## H(+)/Cl(-) exchange transporter 3 (CLCN3) in Homo sapiens [P51790] (entries 1 to 178 of 357)

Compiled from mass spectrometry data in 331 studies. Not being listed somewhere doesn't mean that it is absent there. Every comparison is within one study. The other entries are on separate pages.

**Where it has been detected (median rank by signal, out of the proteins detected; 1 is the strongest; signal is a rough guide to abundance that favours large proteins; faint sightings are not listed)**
  valve interstitial cells; rank 1800 of 7600 (1 study)
  retinal pigment epithelium; rank 1700 of 7100 (1 study)
  skeletal muscle fibers; rank 1300 of 3200 (1 study)
  iPSC-derived retinal pigment epithelium; rank 2000 of 7600 (1 study)
  OV231 cells; rank 2000 of 7200 (1 study)
  proximal tubular epithelial cells; rank 2000 of 6400 (1 study)
  blood; rank 1500 of 3400 (1 study)
  midbrain organoids; rank 2100 of 6300 (1 study)
  hepatic stellate cells; rank 2300 of 6400 (1 study)
  Ewing sarcoma cells; rank 2500 of 7300 (1 study)
  astrocytes; rank 2200 of 5600 (1 study)
  platelets; rank 1800 of 3500 (4 studies, 1400 to 2100)
  hepatocyte-like cells; rank 1700 of 3300 (1 study)
  mesenchymal stem cells; rank 2400 of 6300 (1 study)
  U251 cells; rank 1800 of 3600 (1 study)
  iPSC-derived cortical neurons; rank 2100 of 4600 (1 study)
  LS180 cells; rank 3200 of 11000 (1 study)
  astrocytes (Homo sapiens with Human immunodeficiency virus 1 with Severe acute respiratory syndrome coronavirus 2); rank 2300 of 5600 (1 study)
  blood platelets; rank 1900 of 3700 (2 studies, 1700 to 2100)
  pancreas; rank 2300 of 5400 (2 studies, 860 to 3700)
  prefrontal cortex; rank 3000 of 8500 (1 study)
  astrocytes (Homo sapiens with Severe acute respiratory syndrome coronavirus 2); rank 2400 of 5600 (1 study)
  induced neurons; rank 3100 of 8700 (2 studies, 2600 to 3600)
  LNCaP AI cells; rank 2700 of 6700 (1 study)
  LNCaP cells; rank 2600 of 6300 (5 studies, 1400 to 4400)
  iPSC-derived astrocytes (Homo sapiens with JC polyomavirus); rank 2900 of 7600 (1 study)
  iPSC-derived neural cells; rank 3000 of 8300 (1 study)
  craniopharyngioma; rank 2100 of 3600 (1 study)
  organotypic epidermis; rank 2900 of 6700 (1 study)
  Mast97 cells; rank 3300 of 8700 (1 study)
  iPSC-derived astrocytes; rank 2900 of 6900 (2 studies, 1400 to 4400)
  SW1463 cells; rank 3300 of 8600 (1 study)
  CA1 region of hippocampus; rank 2600 of 5300 (1 study)
  iPSC-derived neurons; rank 3200 of 8100 (3 studies, 2100 to 4600)
  SK-MEL-28 cells; rank 3700 of 11000 (1 study)
  A673 cells; rank 2800 of 6300 (1 study)
  liver sinusoidal endothelial cells; rank 2900 of 6800 (1 study)
  iPSC-derived dopaminergic neurons; rank 3400 of 8800 (1 study)
  white matter; rank 3000 of 6900 (1 study)
  hippocampus; rank 2700 of 5300 (1 study)
  exocrine pancreas; rank 2800 of 5800 (2 studies, 1300 to 4300)
  entorhinal cortex; rank 2600 of 4800 (1 study)
  dermal fibroblasts; rank 3000 of 6400 (3 studies, 1600 to 4100)
  ARPE-19 cells; rank 3500 of 8300 (1 study)
  brain; rank 2900 of 5700 (2 studies, 2700 to 3000)
  BE(2)-C cells; rank 3300 of 7400 (1 study)
  temporal cortex; rank 2700 of 4800 (2 studies, 2500 to 2800)
  cerebral cortex; rank 2900 of 5600 (3 studies, 2200 to 3700)
  melanoma; rank 3300 of 7400 (2 studies, 3100 to 3500)
  differentiated neural progenitor cells; rank 3000 of 5900 (1 study)
  T2 cells; rank 2700 of 4700 (1 study)
  occipital artery; rank 2500 of 4200 (1 study)
  K029A cells; rank 3200 of 6600 (1 study)
  adrenal gland; rank 3100 of 6300 (1 study)
  WaGa cells (Homo sapiens with Merkel cell polyomavirus); rank 2500 of 4000 (1 study)
  cerebral organoids; rank 3600 of 7800 (1 study)
  induced hepatocytes; rank 3100 of 5900 (1 study)
  kidney tubular epithelial cells; rank 3900 of 9200 (1 study)
  jejunal enteroids; rank 3300 of 6700 (1 study)
  germinal vesicle oocytes; rank 3200 of 6000 (1 study)
  pancreatic islets; rank 3400 of 6900 (1 study)
  colon goblet cells; rank 3400 of 6800 (1 study)
  BT-549 cells; rank 3500 of 7000 (1 study)
  substantia nigra; rank 2900 of 5000 (2 studies, 2800 to 3100)
  N/TERT-1 keratinocytes; rank 3500 of 6900 (1 study)
  GSC456 glioblastoma stem cells; rank 3500 of 7000 (1 study)
  BT-20 cells; rank 3800 of 8100 (1 study)
  low-grade serous ovarian carcinoma cell lines; rank 3100 of 5500 (1 study)
  MKL-1 cells (Homo sapiens with Merkel cell polyomavirus); rank 2600 of 3900 (1 study)
  HCCLM3 cells; rank 3200 of 5800 (1 study)
  lentoid bodies; rank 4000 of 8700 (1 study)
  cortical organoids; rank 3200 of 5500 (2 studies, 2600 to 3700)
  pericytes; rank 3500 of 6500 (1 study)
  perirhinal cortex; rank 3000 of 4900 (1 study)
  myocardium; rank 3300 of 6000 (1 study)
  patient-derived tumoroids; rank 3500 of 6600 (1 study)
  K562 cells; rank 3600 of 7100 (11 studies, middle half 3100 to 3900)
  2-cell embryo; rank 3400 of 6100 (1 study)
  LS1034 cells; rank 3900 of 7900 (1 study)
  OV81.2 cells; rank 3700 of 7200 (1 study)
  NB1 cells; rank 4100 of 8300 (2 studies, 2500 to 5600)
  iPSC-derived midbrain progenitor cells; rank 3600 of 6700 (1 study)
  NCI-H929 cells; rank 4100 of 8500 (1 study)
  cultured adipocytes; rank 3500 of 6000 (1 study)
  U-87 MG cells; rank 4000 of 7900 (2 studies, 3800 to 4200)
  blood outgrowth endothelial cells; rank 4100 of 8300 (1 study)
  mesangial cells; rank 3700 of 6800 (1 study)
  anterior lens capsule; rank 3400 of 5500 (1 study)
  SK-MEL-2 cells; rank 4100 of 8000 (1 study)
  JJN-3 cells; rank 4200 of 8400 (1 study)
  colon organoids; rank 3400 of 5400 (2 studies, 2200 to 4600)
  KCNR cells; rank 4300 of 8700 (1 study)
  cholangiocytes; rank 4000 of 7500 (1 study)
  H441 cells; rank 4100 of 7700 (2 studies, 3700 to 4400)
  pericytes (Homo sapiens with Human immunodeficiency virus 1 with Severe acute respiratory syndrome coronavirus 2); rank 3700 of 6500 (1 study)
  THP-1 macrophages; rank 3500 of 5600 (1 study)
  peripheral blood leukemia cells; rank 3500 of 5600 (1 study)
  SK-N-BE(2) cells; rank 3800 of 6800 (2 studies, 3700 to 4000)
  medulloblastoma; rank 4200 of 8200 (1 study)
  glioma stem cells; rank 3900 of 7000 (1 study)
  medulloblastoma tumor; rank 4300 of 8300 (1 study)
  placenta barrier model; rank 3900 of 7000 (1 study)
  skin organoid epidermis; rank 4000 of 7100 (1 study)
  pleura; rank 3500 of 5500 (1 study)
  LM2 cells; rank 4100 of 7400 (1 study)
  Jurkat cells; rank 4100 of 7500 (8 studies, middle half 3600 to 4500)
  umbilical vein endothelial cells; rank 3800 of 6500 (1 study)
  HEK293T cells; rank 4200 of 7800 (9 studies, middle half 3400 to 5500)
  cultured cancer cells; rank 4300 of 8300 (1 study)
  293T cells (Homo sapiens with Severe acute respiratory syndrome coronavirus 2); rank 4100 of 7600 (1 study)
  AsPC-1 cells; rank 3900 of 6700 (1 study)
  PSN1 cells; rank 4500 of 8900 (1 study)
  pancreatic cancer cells; rank 3800 of 6300 (1 study)
  A549 cells (Homo sapiens with Influenza A virus); rank 4500 of 8800 (2 studies, 4000 to 5000)
  OVCAR-3 cells; rank 4500 of 8700 (2 studies, 3500 to 5500)
  liver endothelial cells; rank 4400 of 8400 (1 study)
  MDA-MB-231 cells; rank 3900 of 6600 (11 studies, middle half 3200 to 4800)
  enteroids; rank 3800 of 6300 (1 study)
  OCI-Ly1 cells; rank 4300 of 7900 (1 study)
  A549-ACE2 cells (Homo sapiens with Severe acute respiratory syndrome coronavirus 2); rank 3800 of 6300 (1 study)
  Ramos cells; rank 3900 of 6600 (1 study)
  pericytes (Homo sapiens with Severe acute respiratory syndrome coronavirus 2); rank 3900 of 6500 (1 study)
  transplanted colon organoids; rank 4000 of 6700 (1 study)
  PC-3 cells; rank 4100 of 7200 (4 studies, 1300 to 5600)
  T47D cells; rank 4000 of 6900 (1 study)
  MRC-5 cells; rank 3700 of 5900 (1 study)
  granulosa cells; rank 3500 of 5200 (2 studies, 3100 to 3800)
  iPSC-derived midbrain dopaminergic neurons; rank 4000 of 6800 (2 studies, 3600 to 4400)
  peripheral blood mononuclear cells; rank 3800 of 6300 (3 studies, 2800 to 4000)
  A549-ACE2 cells; rank 3900 of 6300 (1 study)
  iPSC-derived endothelial cells; rank 4000 of 6700 (1 study)
  sperm; rank 4000 of 6800 (2 studies, 2800 to 5300)
  iPSC-derived cardiomyocytes; rank 4600 of 8800 (2 studies, 3700 to 5500)
  293T cells; rank 4300 of 7600 (1 study)
  choroid plexus organoids; rank 3900 of 6300 (1 study)
  MAST109 cells; rank 4600 of 8700 (1 study)
  SaOS-2 cells; rank 4100 of 7000 (1 study)
  MelJuSo cells; rank 4000 of 6700 (1 study)
  MRC-5 cells (Homo sapiens with Simian adenovirus Y25 with Severe acute respiratory syndrome coronavirus 2); rank 3800 of 5900 (1 study)
  IMR-90 cells; rank 4300 of 7500 (1 study)
  A-498 cells; rank 4300 of 7400 (1 study)
  HCT116 cells; rank 4500 of 8300 (7 studies, 3300 to 5700)
  renal proximal tubular epithelial cells; rank 4300 of 7500 (1 study)
  H460 cells; rank 4000 of 6500 (1 study)
  Calu-3 cells; rank 4300 of 7400 (2 studies, 3900 to 4700)
  SH-SY5Y cells; rank 4600 of 8600 (8 studies, middle half 4000 to 5200)
  gingival fibroblasts (Homo sapiens with Human alphaherpesvirus 1); rank 3600 of 5200 (1 study)
  cardiac endothelial cells; rank 4600 of 8400 (1 study)
  right atrium; rank 3600 of 5200 (1 study)
  PEO1 cells; rank 4000 of 6300 (1 study)
  Calu-3 cells (Homo sapiens with Severe acute respiratory syndrome coronavirus 2); rank 4300 of 7400 (3 studies, 4200 to 4700)
  OE33 cells; rank 3700 of 5500 (1 study)
  KM12 cells; rank 3800 of 5500 (2 studies, 2900 to 4700)
  A375 cells; rank 4600 of 8100 (3 studies, 4100 to 5000)
  gastric cancer cell lines; rank 4400 of 7500 (1 study)
  GAMG cells; rank 4100 of 6600 (1 study)
  foreskin fibroblasts; rank 4800 of 9000 (1 study)
  kidney endothelial cells; rank 4700 of 8500 (1 study)
  MIA PaCa-2 cells; rank 4500 of 7800 (2 studies, 4300 to 4800)
  HT-1080 cells; rank 4800 of 8500 (2 studies, 4500 to 5000)
  DLD-1 cells; rank 5000 of 9300 (2 studies)
  MDA-MB-468 cells; rank 5400 of 11000 (1 study)
  MM.1S cells; rank 4500 of 7600 (2 studies, 4400 to 4600)
  double-positive cells; rank 3900 of 5800 (1 study)
  1321N1 cells; rank 5400 of 11000 (1 study)
  esophagus; rank 4000 of 6000 (1 study)
  EBC-1 cells; rank 4400 of 7100 (1 study)
  neurons; rank 3900 of 5800 (1 study)
  renal proximal tubular epithelial cells (Homo sapiens with BK polyomavirus); rank 4500 of 7500 (1 study)
  microglia; rank 4400 of 7200 (1 study)
  Huh7 cells; rank 4500 of 7600 (5 studies, 4200 to 5100)
  MCF-7 cells; rank 4600 of 7600 (4 studies, 4300 to 5300)
  HepG2 cells; rank 4400 of 7000 (4 studies, 3300 to 5800)
  GP2d cells; rank 4300 of 6700 (1 study)
  SU.86.86 cells; rank 4700 of 7900 (1 study)
  HEK293 cells; rank 4600 of 7500 (13 studies, middle half 4100 to 5200)
  WM239A cells; rank 4500 of 7200 (1 study)
  HPAC cells; rank 4200 of 6100 (1 study)